Cricetulus griseus Asns (Asparagine synthetase [glutamine-hydrolyzing]) [G3I3J1]

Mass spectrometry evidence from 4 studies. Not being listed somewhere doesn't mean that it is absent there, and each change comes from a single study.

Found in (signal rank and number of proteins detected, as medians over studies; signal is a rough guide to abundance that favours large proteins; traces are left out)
• V79 cells | rank 160 of 2200 (1 study)
• CHO-K1 cells | rank 1300 of 4400 (3 studies, 1200 to 1300)

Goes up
• stationary phase (168 h) vs exponential growth phase (96 h) — non-antibody-producing CHO-K1GS cells grown in shake-flask culture — 1.8× (n=4)